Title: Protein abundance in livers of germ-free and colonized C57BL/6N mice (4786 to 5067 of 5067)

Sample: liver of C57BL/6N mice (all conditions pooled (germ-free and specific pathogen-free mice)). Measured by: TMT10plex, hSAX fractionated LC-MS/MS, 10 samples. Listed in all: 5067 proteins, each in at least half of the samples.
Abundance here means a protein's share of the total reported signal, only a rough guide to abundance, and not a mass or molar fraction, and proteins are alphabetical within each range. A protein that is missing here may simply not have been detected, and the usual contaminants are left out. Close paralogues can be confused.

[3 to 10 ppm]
- Uncharacterized protein C10orf143 homolog (9430038I01Rik)
- Alpha- and gamma-adaptin-binding protein p34 (Aagab)
- ATP-binding cassette sub-family G member 8 (Abcg8)
- (Lyso)-N-acylphosphatidylethanolamine lipase (Abhd4)
- Actin-binding LIM protein 2 (Ablim2)
- Angiotensin-converting enzyme (Ace)
- AarF domain-containing protein kinase 1 (Adck1)
- Arf-GAP domain and FG repeat-containing protein 1 (Agfg1)
- Alpha-ketoglutarate-dependent dioxygenase alkB homolog 3 (Alkbh3)
- Anaphase-promoting complex subunit 5 (Anapc5)
- Ankyrin repeat domain-containing protein 46 (Ankrd46)
- AP-3 complex subunit sigma-2 (Ap3s2)
- AP-4 complex subunit mu-1 (Ap4m1)
- Uncharacterized protein (Apol7a)
- Rho GTPase-activating protein 18 (Arhgap18)
- Rho GTPase-activating protein 21 (Arhgap21)
- Rho GTPase-activating protein 45 (Arhgap45)
- Set1/Ash2 histone methyltransferase complex subunit ASH2 (Ash2l)
- Attractin (Atrn)
- Bcl2-associated agonist of cell death (Bad)
- Bifunctional apoptosis regulator (Bfar)
- Caspase activity and apoptosis inhibitor 1 (Caap1)
- Cyclin-L2 (Ccnl2)
- Cyclin-T1 (Ccnt1)
- Cyclin-dependent kinase 4 (Cdk4)
- Threonylcarbamoyladenosine tRNA methylthiotransferase (Cdkal1)
- CCAAT/enhancer-binding protein zeta (Cebpz)
- Chloride channel protein 2 (Clcn2)
- H(+)/Cl(-) exchange transporter 3 (Clcn3)
- Bis(monoacylglycero)phosphate synthase CLN5 (Cln5)
- Polyribonucleotide 5'-hydroxyl-kinase Clp1 (Clp1)
- Metal transporter CNNM3 (Cnnm3)
- CCR4-NOT transcription complex subunit 10 (Cnot10)
- CCR4-NOT transcription complex subunit 6-like (Cnot6l)
- Centrobin (Cntrob)
- Collagen alpha-1(XII) chain (Col12a1)
- COP9 signalosome complex subunit 7b (Cops7b)
- Coenzyme Q-binding protein COQ10 homolog B, mitochondrial (Coq10b)
- Carboxypeptidase D (Cpd)
- Cyclic AMP-responsive element-binding protein 3-like protein 3 (Creb3l3)
- Alpha-crystallin B chain (Cryab)
- Cleavage stimulation factor subunit 1 (Cstf1)
- Protein CUSTOS (Custos)
- Neuferricin (Cyb5d2)
- Cytochrome P450 2J6 (Cyp2j6)
- CYFIP-related Rac1 interactor A (Cyria)
- Uncharacterized protein C6orf47 homolog (D17h6s53e)
- Lariat debranching enzyme (Dbr1)
- ATP-dependent RNA helicase DDX50 (Ddx50)
- Polyprenol dehydrogenase (Dhrsx)
- ATP-dependent RNA helicase DHX8 (Dhx8)
- Dematin (Dmtn)
- Dynein axonemal assembly factor 5 (Dnaaf5)
- DnaJ homolog subfamily C member 16 (Dnajc16)
- Dynamin-binding protein (Dnmbp)
- DNA (cytosine-5)-methyltransferase 1 (Dnmt1)
- Dolichyldiphosphatase 1 (Dolpp1)
- Dipeptidase 1 (Dpep1)
- 2-(3-amino-3-carboxypropyl)histidine synthase subunit 1 (Dph1)
- Dystonin (Dst)
- Dual specificity phosphatase 28 (Dusp28)
- Polycomb protein EED (Eed)
- EH domain-binding protein 1-like protein 1 (Ehbp1l1)
- RNA polymerase II elongation factor ELL (Ell)
- Enolase-phosphatase E1 (Enoph1)
- E1A-binding protein p400 (Ep400)
- Laforin (Epm2a)
- ESF1 homolog (Esf1)
- Ena/VASP-like protein (Evl)
- Exosome complex component RRP46 (Exosc5)
- Exosome complex component RRP45 (Exosc9)
- Coagulation factor VII (F7)
- Protein FAM13A (Fam13a)
- F-box/LRR-repeat protein 15 (Fbxl15)
- F-BAR and double SH3 domains protein 2 (Fchsd2)
- Tyrosine-protein kinase Fer (Fer)
- Protein farnesyltransferase subunit beta (Fntb)
- GA-binding protein subunit beta-1 (Gabpb1)
- Non-lysosomal glucosylceramidase (Gba2)
- Golgi to ER traffic protein 4 homolog (Get4)
- ADP-ribosylation factor-binding protein GGA2 (Gga2)
- Glutathione hydrolase 6 (Ggt6)
- GRB10-interacting GYF protein 1 (Gigyf1)
- GTPase IMAP family member 9 (Gimap9)
- GTPase IMAP family member GIMD1 (Gimd1)
- mRNA export factor GLE1 (Gle1)
- AU042671 protein (Gm15800)
- GPALPP motifs-containing protein 1 (Gpalpp1)
- G-patch domain and KOW motifs-containing protein (Gpkow)
- Golgi pH regulator (Gpr89)
- Beta-adrenergic receptor kinase 1 (Grk2)
- GTP-binding protein 10 (Gtpbp10)
- H-2 class II histocompatibility antigen, A beta chain (H2-Ab1)
- Polyamine deacetylase HDAC10 (Hdac10)
- HEAT repeat-containing protein 3 (Heatr3)
- Hexokinase-2 (Hk2)
- Homeobox-containing protein 1 (Hmbox1)
- Homer protein homolog 1 (Homer1)
- Serine protease HTRA2, mitochondrial (Htra2)
- Phosphatidylinositol 3,4,5-trisphosphate 5-phosphatase 2 (Inppl1)
- Inositol hexakisphosphate kinase 1 (Ip6k1)
- Inositol-tetrakisphosphate 1-kinase (Itpk1)
- Protein IWS1 homolog (Iws1)
- Junctional cadherin 5-associated protein (Jcad)
- KH homology domain-containing protein 4 (Khdc4)
- Laminin subunit alpha-4 (Lama4)
- Serine/threonine-protein kinase LMTK2 (Lmtk2)
- DISP complex protein LRCH3 (Lrch3)
- Lymphocyte-specific protein 1 (Lsp1)
- Microtubule-associated protein 2 (Map2)
- Mitogen-activated protein kinase kinase kinase 20 (Map3k20)
- MAP7 domain-containing protein 1 (Map7d1)
- Mitogen-activated protein kinase 12 (Mapk12)
- Mannan-binding lectin serine protease 2 (Masp2)
- Mediator of RNA polymerase II transcription subunit 25 (Med25)
- eEF1A lysine and N-terminal methyltransferase (Mettl13)
- RNA N(6)-adenosine-methyltransferase METTL16 (Mettl16)
- Mitochondrial fission factor (Mff)
- Methylated-DNA--protein-cysteine methyltransferase (Mgmt)
- MKIAA0224 protein (mKIAA0224)
- U3 small nucleolar ribonucleoprotein protein MPP10 (Mphosph10)
- MAGUK p55 subfamily member 7 (Mpp7)
- C-type mannose receptor 2 (Mrc2)
- Double-strand break repair protein MRE11 (Mre11)
- Methionine-R-sulfoxide reductase B3, mitochondrial (Msrb3)
- Mitochondrial fission regulator 1 (Mtfr1)
- Phosphatidylinositol-3-phosphate phosphatase MTMR1 (Mtmr1)
- Phosphatidylinositol-3,5-bisphosphate 3-phosphatase MTMR3 (Mtmr3)
- 5-taurinomethyluridine-[tRNA] synthase subunit MTO1, mitochondrial (Mto1)
- Peptide chain release factor 1, mitochondrial (Mtrf1)
- Protein Mybpc1 (Mybpc1)
- Protein N4bp2 (N4bp2)
- NEDD4-binding protein 2-like 1 (N4bp2l1)
- N-acylethanolamine-hydrolyzing acid amidase (Naaa)
- Neurocalcin-delta (Ncald)
- Neutrophil cytosol factor 2 (Ncf2)
- Nuclear receptor corepressor 2 (Ncor2)
- Negative elongation factor D (Nelfcd)
- Neurofibromin (Nf1)
- Merlin (Nf2)
- Transcriptional repressor NF-X1 (Nfx1)
- Nucleolar protein 8 (Nol8)
- Protein N-terminal glutamine amidohydrolase (Ntaq1)
- Out at first protein homolog (Oaf)
- OTU domain-containing protein 3 (Otud3)
- InaD-like protein (Patj)
- Phosphoenolpyruvate carboxykinase [GTP], mitochondrial (Pck2)
- Pericentriolar material 1 protein (Pcm1)
- Lysine-specific demethylase PHF2 (Phf2)
- PIH1 domain-containing protein 1 (Pih1d1)
- 1-phosphatidylinositol 3-phosphate 5-kinase (Pikfyve)
- Phosphatidylserine decarboxylase proenzyme, mitochondrial (Pisd)
- GDP-fucose protein O-fucosyltransferase 2 (Pofut2)
- DNA polymerase delta catalytic subunit (Pold1)
- Blood vessel epicardial substance (Pop1)
- Peroxisome proliferator-activated receptor alpha (Ppara)
- Protein phosphatase 1 regulatory subunit 37 (Ppp1r37)
- Protein phosphatase PTC7 homolog (Pptc7)
- Protein kinase C delta type (Prkcd)
- Protein arginine N-methyltransferase 3 (Prmt3)
- Proline and serine-rich protein 2 (Proser2)
- Protein PRRC2B (Prrc2b)
- Proteasome assembly chaperone 2 (Psmg2)
- L-seryl-tRNA(Sec) kinase (Pstk)
- UPF0449 protein C19orf25 homolog (Q9D7E4)
- Mitochondrial protein C2orf69 homolog (Q9D9H8)
- Ras-related protein Rab-13 (Rab13)
- Ras-related protein Rab-3A (Rab3a)
- Ras-related protein Rab-8B (Rab8b)
- Putative uncharacterized protein (Rasa1)
- RNA-binding protein 33 (Rbm33)
- RCC1-like G exchanging factor-like protein (Rcc1l)
- RING finger and CHY zinc finger domain-containing protein 1 (Rchy1)
- Reversion-inducing cysteine-rich protein with Kazal motifs (Reck)
- Proto-oncogene c-Rel (Rel)
- DNA-binding protein REPIN1 (Repin1)
- Replication factor C subunit 1 (Rfc1)
- E3 ubiquitin-protein ligase RMND5A (Rmnd5a)
- E3 ubiquitin-protein ligase RNF135 (Rnf135)
- E3 ubiquitin-protein ligase RNF169 (Rnf169)
- Retinitis pigmentosa 9 protein homolog (rp9)
- Active regulator of SIRT1 (Rps19bp1)
- Ribosomal protein S6 kinase delta-1 (Rps6kc1)
- U3 small nucleolar RNA-interacting protein 2 (Rrp9)
- Ribosome biogenesis regulatory protein homolog (Rrs1)
- Receptor-transporting protein 3 (Rtp3)
- Histone deacetylase complex subunit SAP130 (Sap130)
- SAM and SH3 domain-containing protein 1 (Sash1)
- Sterol regulatory element-binding protein cleavage-activating protein (Scap)
- Protein-associating with the carboxyl-terminal domain of ezrin (Scyl3)
- Splicing regulator SDE2 (Sde2)
- Succinate dehydrogenase cytochrome b560 subunit, mitochondrial (Sdhc)
- Selenocysteine insertion sequence-binding protein 2 (Secisbp2)
- Secretion-regulating guanine nucleotide exchange factor (Sergef)
- SH3 domain-containing protein 19 (Sh3d19)
- Sialoadhesin (Siglec1)
- Signal-induced proliferation-associated protein 1 (Sipa1)
- Solute carrier family 12 member 2 (Slc12a2)
- Peroxisomal membrane protein PMP34 (Slc25a17)
- Mitochondrial glutathione transporter SLC25A40 (Slc25a40)
- Long-chain fatty acid transport protein 1 (Slc27a1)
- Calcium/manganese antiporter SLC30A10 (Slc30a10)
- Choline transporter-like protein 1 (Slc44a1)
- Sodium/hydrogen exchanger 1 (Slc9a1)
- SWI/SNF complex subunit SMARCC1 (Smarcc1)
- Gamma-synuclein (Sncg)
- Sorting nexin-13 (Snx13)
- Sorting nexin-14 (Snx14)
- Son of sevenless homolog 1 (Sos1)
- Transcription factor Sp1 (Sp1)
- Cytospin-A (Specc1l)
- 28S rRNA (uridine-N(3))-methyltransferase (Spout1)
- Sarcalumenin (Srl)
- StAR-related lipid transfer protein 4 (Stard4)
- Signal transducer and activator of transcription 5A (Stat5a)
- Serine/threonine-protein kinase 16 (Stk16)
- STE20/SPS1-related proline-alanine-rich protein kinase (Stk39)
- Syntaxin-6 (Stx6)
- Syntaxin-binding protein 2 (Stxbp2)
- Pre-mRNA-splicing factor SYF2 (Syf2)
- Nesprin-1 (Syne1)
- Synaptotagmin-like protein 2 (Sytl2)
- RISC-loading complex subunit TARBP2 (Tarbp2)
- TBC domain-containing protein kinase-like protein (Tbck)
- Serine/threonine-protein kinase TBK1 (Tbk1)
- Tyrosyl-DNA phosphodiesterase 2 (Tdp2)
- Transforming growth factor-beta receptor-associated protein 1 (Tgfbrap1)
- tRNA (32-2'-O)-methyltransferase regulator THADA (Thada)
- Protein THEM6 (Them6)
- Threonine synthase-like 1 (Thnsl1)
- TM2 domain-containing protein 3 (Tm2d3)
- Transmembrane protein 120A (Tmem120a)
- E3 ubiquitin-protein ligase TM129 (Tmem129)
- Transmembrane protein 201 (Tmem201)
- Mechanosensitive cation channel TMEM63B (Tmem63b)
- Transmembrane protease serine 6 (Tmprss6)
- Mitochondrial import receptor subunit TOM40B (Tomm40l)
- DNA topoisomerase 3-beta-1 (Top3b)
- Torsin-2A (Tor2a)
- TNF receptor-associated factor 6 (Traf6)
- Tripartite motif-containing protein 30A (Trim30a)
- E3 ubiquitin-protein ligase TRIM32 (Trim32)
- Thyroid receptor-interacting protein 6 (Trip6)
- tRNA (guanine(26)-N(2))-dimethyltransferase (Trmt1)
- Tuberin (Tsc2)
- U5 small nuclear ribonucleoprotein TSSC4 (Tssc4)
- Tetratricopeptide repeat protein 17 (Ttc17)
- Gamma-tubulin complex component 2 (Tubgcp2)
- S-adenosyl-L-methionine-dependent tRNA 4-demethylwyosine synthase TYW1 (Tyw1)
- Ubiquitin-conjugating enzyme E2 G2 (Ube2g2)
- Ubiquitin-conjugating enzyme E2 Q1 (Ube2q1/Ube2q2)
- Protein Uhrf1bp1 (Uhrf1bp1)
- Nucleolar pre-ribosomal-associated protein 1 (Urb1)
- Upstream stimulatory factor 1 (Usf1/Usf2)
- Ubiquitin carboxyl-terminal hydrolase 33 (Usp33)
- Ubiquitin carboxyl-terminal hydrolase 48 (Usp48)
- UV radiation resistance-associated protein (Uvrag)
- Spermatogenesis-defective protein 39 homolog (Vipas39)
- Vacuolar protein sorting-associated protein 37A (Vps37a)
- Vacuolar protein sorting-associated protein 37C (Vps37c)
- Vacuolar protein sorting-associated protein 41 homolog (Vps41)
- Syndetin (Vps50)
- WD repeat-containing protein 3 (Wdr3)
- WD repeat-containing protein 46 (Wdr46)
- WD repeat-containing protein 5 (Wdr5)
- WD repeat-containing protein 7 (Wdr7)
- WD repeat-containing protein 89 (Wdr89)
- Protein Wiz (Wiz)
- Zinc finger C3HC-type protein 1 (Zc3hc1)
- Zinc finger FYVE domain-containing protein 26 (Zfyve26)
- Zinc finger SWIM domain-containing protein 8 (Zswim8)
- Protein zyg-11 homolog B (Zyg11b)

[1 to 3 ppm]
- Protein argonaute-1 (Ago1/Ago4/Ago3)
- 5-azacytidine-induced protein 2 (Azi2)
- Chromosome alignment-maintaining phosphoprotein 1 (Champ1)
- CXXC-type zinc finger protein 1 (Cxxc1)
- ELL-associated factor 1 (Eaf1)
- Integrator complex subunit 5 (Ints5)
- Serine/threonine-protein kinase D2 (Prkd2/Prkd3)
- Prostacyclin synthase (Ptgis)
- Signal peptidase complex catalytic subunit SEC11C (Sec11c)
- TBC1 domain family member 10B (Tbc1d10b)